Title: 6-Hydroxynicotinic acid

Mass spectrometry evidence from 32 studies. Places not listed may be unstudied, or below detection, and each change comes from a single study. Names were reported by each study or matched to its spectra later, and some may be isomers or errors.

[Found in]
* feces (Homo sapiens)  6 studies
* liver (Mus musculus)  3 studies
* blood serum (Homo sapiens)  2 studies
* urine (Homo sapiens)  2 studies
* blood serum (Mus musculus)  2 studies
* feces (Mus musculus)  2 studies
* cecal contents (Mus musculus)  2 studies
* urine (Mus musculus)  2 studies
* fruit (Eriobotrya japonica)  1 study
* feces (Felis catus)  1 study
* pancreas (Homo sapiens)  1 study
* iPSC-derived forebrain neurons (Homo sapiens)  1 study
* feces (Mus musculus with Clostridia)  1 study
* heart (Mus musculus)  1 study
* heart left ventricle (Mus musculus)  1 study
* skeletal muscle (Mus musculus)  1 study
* cecal contents (Mus musculus with Bacteroides thetaiotaomicron with Collinsella aerofaciens with Eubacterium rectale with Parabacteroides distasonis with Edwardsiella tarda)  1 study
* cecal contents (Mus musculus with Bacteroides thetaiotaomicron with Collinsella aerofaciens with Eubacterium rectale with Parabacteroides distasonis with Edwardsiella tarda with Clostridium sporogenes)  1 study
* cecal contents (Mus musculus with Bacteroides thetaiotaomicron)  1 study
* cecal contents (Mus musculus with Clostridium sporogenes)  1 study
* feces (Mus musculus with Bacteroides thetaiotaomicron with Collinsella aerofaciens with Eubacterium rectale with Parabacteroides distasonis with Edwardsiella tarda)  1 study
* feces (Mus musculus with Bacteroides thetaiotaomicron with Collinsella aerofaciens with Eubacterium rectale with Parabacteroides distasonis with Edwardsiella tarda with Clostridium sporogenes)  1 study
* feces (Mus musculus with Bacteroides thetaiotaomicron)  1 study
* feces (Mus musculus with Clostridium sporogenes)  1 study
* feces (Mus musculus with Anaerostipes sp.)  1 study
* feces (Mus musculus with Citrobacter portucalensis)  1 study
* urine (Mus musculus with Bacteroides thetaiotaomicron with Collinsella aerofaciens with Eubacterium rectale with Parabacteroides distasonis with Edwardsiella tarda)  1 study
* urine (Mus musculus with Bacteroides thetaiotaomicron with Collinsella aerofaciens with Eubacterium rectale with Parabacteroides distasonis with Edwardsiella tarda with Clostridium sporogenes)  1 study
* urine (Mus musculus with Bacteroides thetaiotaomicron)  1 study
* urine (Mus musculus with Clostridium sporogenes)  1 study
* urine (Mus musculus with Citrobacter portucalensis)  1 study
* spleen (Mus musculus)  1 study
* bladder (Mus musculus)  1 study
* cultured cells (Pseudomonas aeruginosa)  1 study
* heart (Rattus norvegicus)  1 study
* liver (Rattus norvegicus)  1 study
* adult female worms (Schistosoma mansoni)  1 study
* feces (Sus scrofa)  1 study
* feces (Sus scrofa with Escherichia coli)  1 study
* jejunum (Sus scrofa)  1 study
* small intestine contents (microbial community with Mus musculus)  1 study
* feces (microbial community with Homo sapiens)  1 study

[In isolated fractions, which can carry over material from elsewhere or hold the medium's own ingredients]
* cultured cells, culture medium (Acutalibacter muris)  1 study
* cultured cells, culture medium (Akkermansia muciniphila)  1 study
* cultured cells, culture medium (Bacteroides caecimuris)  1 study
* cultured cells, culture medium (Bifidobacterium animalis)  1 study
* cultured cells, culture medium (Blautia coccoides)  1 study
* cultured cells, culture medium (Clostridium innocuum)  1 study
* cultured cells, culture medium (Enterocloster clostridioformis)  1 study
* cultured cells, culture medium (Enterococcus faecalis)  1 study
* cultured cells, culture medium (Flavonifractor plautii)  1 study
* cultured cells, culture medium (Limosilactobacillus reuteri)  1 study
* cultured cells, culture medium (Muribaculum intestinale)  1 study
* cultured cells, culture medium (Turicimonas muris)  1 study
* reactor water, culture medium (microbial community)  1 study

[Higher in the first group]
* conventional microbiota vs germ-free [cecal contents of adult male Swiss Webster mice]: 2.5-fold (n=3)
* Bacteroides thetaiotaomicron mono-colonization vs germ-free [cecal contents of adult male Swiss Webster mice]: 1.6-fold (n=4)
* Clostridium sporogenes mono-colonization vs germ-free [cecal contents of adult male Swiss Webster mice]: 2.1-fold (n=4)
* simplified microbiota colonization vs germ-free [cecum content of 12-week-old mice]: 9.3-fold (n=8)
* SPF microbiota colonization vs germ-free [cecum content of 12-week-old mice]: 3.3-fold (n=7)
* Enterocloster clostridioformis culture vs uninoculated medium [culture supernatant of Enterocloster clostridioformis grown anaerobically in modified BHI broth vs uninoculated modified BHI broth processed like culture supernatants]: 2.8-fold (n=4)
* Blautia coccoides culture vs uninoculated medium [culture supernatant of Blautia coccoides grown anaerobically in modified BHI broth vs uninoculated modified BHI broth processed like culture supernatants]: 1.7-fold (n=4)
* Clostridia consortium colonization vs germ-free [feces of germ-free C57BL/6 mice]: quantified only in Clostridia (n=4)
* conventional microbiota vs germ-free [feces of adult male Swiss Webster mice]: 3.3-fold (n=3)

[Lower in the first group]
* clindamycin with placebo (days 26-28) vs baseline [feces of healthy adult domestic shorthair cats]: 2.6-fold (n=8)
* clindamycin with synbiotic (days 26-28) vs baseline [feces of healthy adult domestic shorthair cats]: 2.2-fold (n=8)
* clindamycin with placebo (end of 21-day treatment) vs baseline [feces of healthy adult domestic shorthair research cats]: 3.9-fold (n=4)
* healthy human fecal microbiota transplantation vs untreated [feces of gnotobiotic C57BL/6 mice colonized with ulcerative colitis patient gut microbiota]: quantified only in no FMT (n=9)
* streptomycin treatment vs untreated [lower small intestine contents of adult C57BL/6 mice]: quantified only in SI control (n=4)
* five-member bacterial community vs germ-free [urine of adult male Swiss Webster mice]: 1.7-fold (n=3)
* six-member bacterial community vs germ-free [urine of adult male Swiss Webster mice]: 1.6-fold (n=3)